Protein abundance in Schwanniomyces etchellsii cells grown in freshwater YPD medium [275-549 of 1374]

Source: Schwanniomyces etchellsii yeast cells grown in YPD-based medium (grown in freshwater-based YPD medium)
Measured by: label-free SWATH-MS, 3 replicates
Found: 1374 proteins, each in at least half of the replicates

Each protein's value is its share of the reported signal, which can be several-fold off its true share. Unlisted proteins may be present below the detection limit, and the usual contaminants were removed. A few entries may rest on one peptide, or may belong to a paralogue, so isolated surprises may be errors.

gene_name,description,matched_species,amount (ppm)
Piso0_002431,Adenylosuccinate lyase,Pichia sorbitophila,700
DEHA2C16654g,DEHA2C16654p,Debaryomyces hansenii,700
B9J08_002786,Ribosomal protein L7/L12,Candidozyma auris,700
CANTEDRAFT_114406,HAD-like protein,Candida tenuis,690
RPS6B,40S ribosomal protein S6,Komagataella phaffii,690
Piso0_002585,fumarate hydratase,Pichia sorbitophila,690
Piso0_002718,6-phosphogluconolactonase-like protein,Pichia sorbitophila,690
Kpol_1015p12,Glucose-6-phosphate 1-dehydrogenase,Vanderwaltozyma polyspora,690
Cd36_33930,cystathionine gamma-lyase,Candida dubliniensis,690
LSP1,Long chain base Stimulates Phosphorylation,Scheffersomyces stipitis,680
BON22_4808,phosphopyruvate hydratase,Cyberlindnera fabianii,670
SEC53,Phosphomannomutase,Komagataella pastoris,670
Piso0_001675,Piso0_001675 protein,Pichia sorbitophila,670
HPODL_02032,dihydrolipoyllysine-residue succinyltransferase,Ogataea parapolymorpha,650
Q7Z8W0,Elongation factor 1-alpha,Eremothecium coryli,650
DEHA2F17798g,"2-oxoglutarate dehydrogenase, mitochondrial",Debaryomyces hansenii,650
PGUG_02026,ADP-ribosylation factor 6,Meyerozyma guilliermondii,650
Piso0_005136,MICOS complex subunit MIC10,Pichia sorbitophila,650
Piso0_002789,alcohol dehydrogenase,Pichia sorbitophila,650
G210_5404,60S ribosomal protein L2,Candida maltosa,640
Piso0_005205,Piso0_005205 protein,Pichia sorbitophila,640
CPAR2_803150,ATP synthase subunit gamma,Candida parapsilosis,630
CANTEDRAFT_122984,Plasma membrane ATPase,Candida tenuis,630
ARC1,tRNA and methionyl-and glutamyl-tRNA synthetases binding protein,Komagataella phaffii,630
CANTEDRAFT_102161,Translation initiation factor SU,Candida tenuis,620
CLUG_02677,60S ribosomal protein L12,Clavispora lusitaniae,610
SYR1,arginine--tRNA ligase,Scheffersomyces stipitis,610
MPUL0A08080,NADH-cytochrome b5 reductase,Metschnikowia aff.,600
ADK1,Adenylate kinase,Candida orthopsilosis,600
PGUG_03319,Calcium-binding protein NCS-1,Meyerozyma guilliermondii,590
CLUG_01383,Tryptophan synthase,Clavispora lusitaniae,590
KLTH0E09020g,Ribosomal protein L15,Lachancea thermotolerans,590
PaG_05574,Inorganic pyrophosphatase,Moesziomyces aphidis,590
gpd1,Glycerol-3-phosphate dehydrogenase [NAD(+)],Debaryomyces subglobosus,580
SHM2,Serine hydroxymethyltransferase,Candida dubliniensis,580
A0A510PBY3,,,580
MPUL0D06370,F-type H+-transporting ATPase subunit f,Metschnikowia aff.,580
CENPK1137D_3052,Pil1p,Saccharomyces cerevisiae,580
CANTEDRAFT_101029,Ubiquitin-activating enzyme E1 1,Candida tenuis,580
CLUG_04005,"Succinate dehydrogenase [ubiquinone] iron-sulfur subunit, mitochondrial",Clavispora lusitaniae,570
WICANDRAFT_31956,RP41,Wickerhamomyces anomalus,570
CTRG_03178,Glycine cleavage system P protein,Candida tropicalis,570
DEHA2G01694g,"Serine--tRNA ligase, cytoplasmic",Debaryomyces hansenii,570
LEU4,2-isopropylmalate synthase,Scheffersomyces stipitis,570
SFC1,Mitochondrial thiamine pyrophosphate carrier 1,Scheffersomyces stipitis,570
TUB2,Tubulin beta chain,Scheffersomyces stipitis,560
MPUL0B01490,Elongation factor 2,Metschnikowia aff.,560
HPODL_00550,Protoplast secreted protein 2,Ogataea parapolymorpha,560
I2K0C1,,,560
WICANDRAFT_78288,60S ribosomal protein L11,Wickerhamomyces anomalus,550
A0A510NYG7,,,550
CENPK1137D_240,Translocase of outer membrane 40 kDa subunit,Saccharomyces cerevisiae,550
Piso0_002347,Phosphoglycerate kinase,Pichia sorbitophila,550
AWRI3580_g2481,"Isoleucine--tRNA ligase, cytoplasmic",Hanseniaspora uvarum,550
Piso0_003521,RNA helicase,Pichia sorbitophila,550
LELG_03353,Bifunctional purine biosynthesis protein ADE17,Lodderomyces elongisporus,550
GGC1,GGC1 protein,Cyberlindnera jadinii,540
DEHA2E02002g,ADP-ribosylation factor,Debaryomyces hansenii,540
A0A510PBX2,,,540
G210_0070,Elongation factor 2,Candida maltosa,540
CPAR2_210070,quinol--cytochrome-c reductase,Candida parapsilosis,540
BOH78_4190,Acetyltransferase component of pyruvate dehydrogenase complex,Pichia kudriavzevii,540
NDAI0H03650,60S ribosomal protein L44,Naumovozyma dairenensis,540
DEHA2C10274g,Glucose-6-phosphate 1-dehydrogenase,Debaryomyces hansenii,530
YALI0_F25289g,YALI0F25289p,Yarrowia lipolytica,530
Piso0_003112,Superoxide dismutase [Cu-Zn],Pichia sorbitophila,530
Piso0_000131,T-complex protein 1 subunit gamma,Pichia sorbitophila,530
DEHA2E07722g,glycine--tRNA ligase,Debaryomyces hansenii,530
A0A510NZ47,,,520
HYPBUDRAFT_152118,Fatty acid synthase subunit alpha,Hyphopichia burtonii,520
B0A52_07957,Pyruvate kinase,Exophiala mesophila,520
CTRG_01382,ENTH domain-containing protein,Candida tropicalis,520
PGUG_00295,SPX domain-containing protein,Meyerozyma guilliermondii,520
Piso0_005561,Adenylyl-sulfate kinase,Pichia sorbitophila,520
Piso0_005814,40S ribosomal protein S6,Pichia sorbitophila,510
CLUG_02126,Fructose-bisphosphate aldolase,Clavispora lusitaniae,510
A0A512UN66,,,510
Piso0_002529,Piso0_002529 protein,Pichia sorbitophila,510
G210_0822,Mitochondrial inner membrane import translocase subunit,Candida maltosa,510
Piso0_005255,Piso0_005255 protein,Pichia sorbitophila,510
A0A0L8RKK7,,,510
Piso0_003421,Eukaryotic translation initiation factor 5B,Pichia sorbitophila,500
CANTEDRAFT_114485,asparagine--tRNA ligase,Candida tenuis,500
NDH51,"NADH dehydrogenase [ubiquinone] flavoprotein 1, mitochondrial",Candida dubliniensis,500
CLUG_00666,leucine--tRNA ligase,Clavispora lusitaniae,490
CLUG_00997,Histidine kinase/HSP90-like ATPase domain-containing protein,Clavispora lusitaniae,490
DEHA2F08712g,acetyl-CoA C-acetyltransferase,Debaryomyces hansenii,490
BN1211_2452,Glutathione peroxidase,Cyberlindnera jadinii,490
LELG_00189,homoisocitrate dehydrogenase,Lodderomyces elongisporus,490
CAWG_03999,Uncharacterized protein,Candida albicans,490
HYPBUDRAFT_109240,Fatty acid synthase subunit beta,Hyphopichia burtonii,480
CENPK1137D_1558,fumarate hydratase,Saccharomyces cerevisiae,480
A0A510P0A7,,,480
Piso0_003872,Calmodulin,Pichia sorbitophila,480
TDEL0E03730,"Succinate dehydrogenase [ubiquinone] flavoprotein subunit, mitochondrial",Torulaspora delbrueckii,480
TPHA0N00500,V-type proton ATPase subunit E,Tetrapisispora phaffii,480
MES1,methionine--tRNA ligase,Scheffersomyces stipitis,470
KLTH0A05830g,Translocase of outer membrane 40 kDa subunit,Lachancea thermotolerans,470
PGUG_01967,CCT-beta,Meyerozyma guilliermondii,470
PGUG_03975,Protein transport protein SEC61 alpha subunit,Meyerozyma guilliermondii,470
Piso0_001502,5-methyltetrahydropteroyltriglutamate--homocysteine S-methyltransferase,Pichia sorbitophila,470
Piso0_004097,Nascent polypeptide-associated complex subunit beta,Pichia sorbitophila,460
CORT_0D07070,V-type proton ATPase catalytic subunit A,Candida orthopsilosis,460
A0A512UK95,,,460
PGUG_05634,Mitochondrial import inner membrane translocase subunit,Meyerozyma guilliermondii,460
PRT1,Eukaryotic translation initiation factor 3 subunit B,Candida dubliniensis,460
B9J08_000692,RanBD1 domain-containing protein,Candidozyma auris,460
KLLA0_B13189g,Adenylosuccinate lyase,Kluyveromyces lactis,460
G210_0608,Vacuolar proton pump subunit B,Candida maltosa,450
DNM1,dynamin GTPase,Sugiyamaella lignohabitans,450
DEHA2A10384g,Pyrimidine-specific carbamoyl phosphate synthase-aspartate carbamoyl transferase,Debaryomyces hansenii,450
DEHA2E04906g,Clathrin heavy chain,Debaryomyces hansenii,450
Piso0_002992,asparagine synthase (glutamine-hydrolyzing),Pichia sorbitophila,450
B9J08_003238,Elongation factor Tu,Candidozyma auris,450
MPUL0D04570,Ribosome biogenesis protein ERB1,Metschnikowia aff.,450
CANTEDRAFT_115270,Malate dehydrogenase,Candida tenuis,450
METBISCDRAFT_25810,Fatty acid synthase subunit alpha,Metschnikowia bicuspidata,450
CAWG_04333,Isocitrate dehydrogenase [NADP],Candida albicans,450
Piso0_000202,Eukaryotic translation initiation factor 3 subunit I,Pichia sorbitophila,440
ADE3,"C-1-tetrahydrofolate synthase, cytoplasmic",Scheffersomyces stipitis,440
PGUG_05030,Delta-aminolevulinic acid dehydratase,Meyerozyma guilliermondii,440
CAWG_04957,alanine--glyoxylate transaminase,Candida albicans,440
BP6252_05237,Fatty acid synthase subunit alpha,Coleophoma cylindrospora,440
LELG_00976,Isocitrate dehydrogenase [NADP],Lodderomyces elongisporus,440
G210_4116,Protein SDS23,Candida maltosa,440
PGUG_01732,Band 7 domain-containing protein,Meyerozyma guilliermondii,440
DEHA2C08030g,DEHA2C08030p,Debaryomyces hansenii,440
PGUG_01420,"Homoaconitase, mitochondrial",Meyerozyma guilliermondii,430
CANTEDRAFT_106122,Clathrin heavy chain,Candida tenuis,430
Piso0_000204,Piso0_000204 protein,Pichia sorbitophila,430
TDEL0A03550,Phosphoribosyltransferase domain-containing protein,Torulaspora delbrueckii,430
SCC2,Sister chromatid cohesion protein,Komagataella pastoris,430
I2JXK4,,,420
Piso0_001098,ribose-phosphate diphosphokinase,Pichia sorbitophila,420
Piso0_003752,Aminopeptidase,Pichia sorbitophila,420
D6C90_08442,Triosephosphate isomerase,Aureobasidium pullulans,420
Piso0_002984,Piso0_002984 protein,Pichia sorbitophila,420
PGUG_00414,glutamate--tRNA ligase,Meyerozyma guilliermondii,410
Piso0_001643,Pyruvate dehydrogenase E1 component subunit alpha,Pichia sorbitophila,410
LYS4,"Homoaconitase, mitochondrial",Sugiyamaella lignohabitans,410
SSA2.2,Heat shock protein 70,Scheffersomyces stipitis,410
NDAI0G00410,V-type proton ATPase proteolipid subunit,Naumovozyma dairenensis,410
DEHA2G00792g,Importin subunit alpha,Debaryomyces hansenii,410
ALA1,Alanine--tRNA ligase,Schizosaccharomyces octosporus,410
Piso0_000744,Phospho-2-dehydro-3-deoxyheptonate aldolase,Pichia sorbitophila,410
HPODL_00072,Translationally-controlled tumor protein homolog,Ogataea parapolymorpha,410
Piso0_002865,Dihydrolipoyl dehydrogenase,Pichia sorbitophila,410
GCV1,Aminomethyltransferase,Komagataella phaffii,400
RPS1,Small ribosomal subunit protein eS1,Candidozyma auris,400
G210_2163,"ATP synthase F(0) complex subunit e, mitochondrial",Candida maltosa,400
I2JZS1,,,390
LYS2,Alpha-aminoadipate reductase,Candida albicans,390
PGUG_02784,Peptidyl-prolyl cis-trans isomerase,Meyerozyma guilliermondii,390
DEHA2G14168g,Cell division control protein 42 homolog,Debaryomyces hansenii,390
RHOBADRAFT_65960,Inosine-5'-monophosphate dehydrogenase,Rhodotorula graminis,390
PGUG_01171,60S ribosomal protein L10,Meyerozyma guilliermondii,390
CORT_0A05120,2-oxoglutarate reductase,Candida orthopsilosis,390
A0A202G4P1,,,390
CANTEDRAFT_101439,glycine--tRNA ligase,Candida tenuis,380
Cd36_09160,"Dihydroorotate dehydrogenase (quinone), mitochondrial",Candida dubliniensis,380
Piso0_000074,Adenosylhomocysteinase,Pichia sorbitophila,380
CANTEDRAFT_114184,Isocitrate dehydrogenase [NADP],Candida tenuis,380
CANTEDRAFT_115820,"Succinate--CoA ligase [ADP-forming] subunit beta, mitochondrial",Candida tenuis,380
Piso0_001762,"Cytochrome c oxidase subunit 6, mitochondrial",Pichia sorbitophila,380
MPUL0D06030,Farnesyl pyrophosphate synthase,Metschnikowia aff.,380
CaJ7.0053,3-isopropylmalate dehydrogenase,Candida albicans,380
CIR1,Probable electron transfer flavoprotein subunit beta,Sugiyamaella lignohabitans,380
DEHA2D10186g,ATP-dependent 6-phosphofructokinase,Debaryomyces hansenii,380
A0A0K0V6C3,3-isopropylmalate dehydrogenase,Saccharomycopsis fibuligera,370
PGUG_01914,aspartate--tRNA ligase,Meyerozyma guilliermondii,370
A0A510P3A5,,,370
LELG_04443,Pyruvate dehydrogenase E1 component subunit beta,Lodderomyces elongisporus,370
DHH1,RNA helicase,Komagataella phaffii,370
MET3,Sulfate adenylyltransferase,Meyerozyma guilliermondii,370
A0A512UKM9,,,370
PGUG_03817,Bifunctional purine biosynthesis protein ADE17,Meyerozyma guilliermondii,360
A0A512UM83,,,360
A0A510P734,,,360
CAS74_000950,Uncharacterized protein,Pichia kudriavzevii,360
CANTEDRAFT_112316,Aspartate-semialdehyde dehydrogenase,Candida tenuis,350
CLUG_02433,Importin N-terminal domain-containing protein,Clavispora lusitaniae,350
HPODL_00420,Dolichol-phosphate mannosyltransferase subunit 1,Ogataea parapolymorpha,350
A0A512UEY4,,,350
MPUL0C08720,Thiamine thiazole synthase,Metschnikowia aff.,350
Piso0_003853,Acyl carrier protein,Pichia sorbitophila,350
CLUG_03475,Large ribosomal subunit protein mL59 domain-containing protein,Clavispora lusitaniae,350
DEHA2G13772g,Phosphoribosylaminoimidazole carboxylase,Debaryomyces hansenii,350
PGUG_01503,Malate dehydrogenase,Meyerozyma guilliermondii,350
DEHA2F21120g,DEHA2F21120p,Debaryomyces hansenii,350
nad5,NADH-ubiquinone oxidoreductase chain 5,Meyerozyma guilliermondii,340
PGUG_01568,Importin N-terminal domain-containing protein,Meyerozyma guilliermondii,340
G210_0349,homoisocitrate dehydrogenase,Candida maltosa,340
CANTEDRAFT_112543,Endocytosis and membrane growth and polarity,Candida tenuis,340
PaG_00322,UTP--glucose-1-phosphate uridylyltransferase,Moesziomyces aphidis,340
CC85DRAFT_253008,uracil phosphoribosyltransferase,Cutaneotrichosporon oleaginosum,330
PGUG_05115,4Fe-4S ferredoxin-type domain-containing protein,Meyerozyma guilliermondii,330
CLUG_01619,Inosine-5'-monophosphate dehydrogenase,Clavispora lusitaniae,330
Piso0_000927,arginine--tRNA ligase,Pichia sorbitophila,330
DEHA2A02992g,Tubulin alpha chain,Debaryomyces hansenii,330
CANINC_001926,Cell division control protein 10,Pichia inconspicua,330
KAFR0K01920,Importin N-terminal domain-containing protein,Kazachstania africana,330
DEHA2C15884g,NADH dehydrogenase [ubiquinone] 1 alpha subcomplex subunit 1,Debaryomyces hansenii,330
TPHA0J00660,Transaldolase,Tetrapisispora phaffii,330
A0A512U755,,,330
CLUG_02447,Large ribosomal subunit protein uL18 C-terminal eukaryotes domain-containing protein,Clavispora lusitaniae,330
I2JUZ9,,,330
FAS1,Fatty acid synthase subunit beta,Candida parapsilosis,330
CORT_0A10950,"Isocitrate dehydrogenase [NAD] subunit 2, mitochondrial",Candida orthopsilosis,330
PGUG_05079,Ribosomal protein S2,Meyerozyma guilliermondii,330
DEHA2C12034g,Proteasome subunit beta,Debaryomyces hansenii,320
PGUG_04737,Complex 1 LYR protein domain-containing protein,Meyerozyma guilliermondii,320
CAGL0K00671g,40S ribosomal protein S14,Candida glabrata,320
MPUL0B11250,Pyrimidine-specific carbamoyl phosphate synthase-aspartate carbamoyl transferase,Metschnikowia aff.,320
YALI0_F17842g,YALI0F17842p,Yarrowia lipolytica,320
RHOBADRAFT_56299,glutamate--tRNA ligase,Rhodotorula graminis,320
PGUG_00406,glutamine--tRNA ligase,Meyerozyma guilliermondii,320
CTRG_01803,ATP-binding cassette sub-family F member 2,Candida tropicalis,320
LELG_02894,Hyaluronan/mRNA-binding protein domain-containing protein,Lodderomyces elongisporus,320
PICST_31162,Homocysteine/cysteine synthase,Scheffersomyces stipitis,320
ARG4,argininosuccinate lyase,Komagataella pastoris,320
B9J08_003300,NADH:ubiquinone oxidoreductase 30kDa subunit domain-containing protein,Candidozyma auris,320
PGUG_02399,ADP-ribosylation factor-like protein 1,Meyerozyma guilliermondii,310
KLLA0_C16874g,Tubulin alpha chain,Kluyveromyces lactis,310
KAFR0A06280,"Ketol-acid reductoisomerase, mitochondrial",Kazachstania africana,310
MPUL0B06400,Phenylalanine--tRNA ligase alpha subunit,Metschnikowia aff.,310
PGUG_00591,Nucleolar GTP-binding protein 1,Meyerozyma guilliermondii,310
Piso0_004415,Piso0_004415 protein,Pichia sorbitophila,310
CTRG_02172,"NADH-ubiquinone oxidoreductase 30.4 kDa subunit, mitochondrial",Candida tropicalis,310
Piso0_002930,"Succinate dehydrogenase [ubiquinone] iron-sulfur subunit, mitochondrial",Pichia sorbitophila,300
Piso0_001906,Endoplasmic reticulum chaperone BIP,Pichia sorbitophila,300
CANTEDRAFT_112531,Glyceraldehyde-3-phosphate dehydrogenase,Candida tenuis,300
LELG_02214,Delta(24(24(1)))-sterol reductase,Lodderomyces elongisporus,300
LELG_05559,3-isopropylmalate dehydrogenase,Lodderomyces elongisporus,300
Piso0_005828,Malate dehydrogenase,Pichia sorbitophila,300
B9J08_003138,ATP synthase subunit 4,Candidozyma auris,300
LAME_0B05160G,Fatty acid synthase subunit alpha,Lachancea meyersii,300
VIN7_0366,Pyruvate carboxylase,Saccharomyces cerevisiae,300
Piso0_001438,Oleate-induced peroxisomal protein POX18,Pichia sorbitophila,300
DEHA2F13156g,Glucose-6-phosphate isomerase,Debaryomyces hansenii,300
CANTEDRAFT_111397,"1,3-beta-glucan synthase",Candida tenuis,300
CENPK1137D_594,peptidylprolyl isomerase,Saccharomyces cerevisiae,300
Piso0_003916,Small ribosomal subunit protein eS1,Pichia sorbitophila,300
AC631_00316,Fatty acid synthase subunit beta,Debaryomyces fabryi,300
G210_1415,Fimbrin,Candida maltosa,290
Piso0_003957,leucine--tRNA ligase,Pichia sorbitophila,290
VIN7_9671,Acc1p,Saccharomyces cerevisiae,290
A0A512U6C6,,,290
PGUG_03485,Aspartate aminotransferase,Meyerozyma guilliermondii,290
TBLA0B07610,Uncharacterized protein,Henningerozyma blattae,290
SEC26,Coatomer subunit beta,Candida albicans,290
ATP5,"ATP synthase subunit 5, mitochondrial",Scheffersomyces stipitis,290
DEHA2B15070g,assimilatory sulfite reductase (NADPH),Debaryomyces hansenii,290
CCT7,T-complex protein 1 subunit eta,Sugiyamaella lignohabitans,290
Ecym_1505,Serine hydroxymethyltransferase,Eremothecium cymbalariae,280
PGUG_05710,CRAL-TRIO domain-containing protein,Meyerozyma guilliermondii,280
DEHA2D14124g,dihydroxy-acid dehydratase,Debaryomyces hansenii,280
PGUG_04428,Cell division control protein 48,Meyerozyma guilliermondii,280
A0A512U7V5,,,280
DEHA2C13706g,proline--tRNA ligase,Debaryomyces hansenii,280
FAS2_1,Fatty acid synthase subunit alpha,Candida viswanathii,280
D0859_07495,ATP-dependent 6-phosphofructokinase,Hortaea werneckii,280
R9XEF4,,,280
A0A512U8N4,,,280
CORT_0E02670,Nhp6a non-histone chromatin component,Candida orthopsilosis,280
AW171_hschr31909,HCL112Cp,Eremothecium sinecaudum,280
CANTEDRAFT_101706,Histidine kinase/HSP90-like ATPase domain-containing protein,Candida tenuis,270
Rt10032_c01g0469,Pyrimidine-specific carbamoyl phosphate synthase-aspartate carbamoyl transferase,Rhodotorula toruloides,270
DEHA2B11220g,V-type proton ATPase subunit C,Debaryomyces hansenii,270
BON22_2986,Pyruvate kinase,Cyberlindnera fabianii,270
CLUG_00601,Large ribosomal subunit protein uL2m,Clavispora lusitaniae,270
Piso0_002728,"C-1-tetrahydrofolate synthase, cytoplasmic",Pichia sorbitophila,270
PGUG_04074,60S ribosomal export protein NMD3,Meyerozyma guilliermondii,270
BRENAR_LOCUS3911,DEKNAAC104161,Brettanomyces naardenensis,270
R9X8W6,,,270
PMKS-000793,Fatty acid synthase subunit alpha,Pichia membranifaciens,270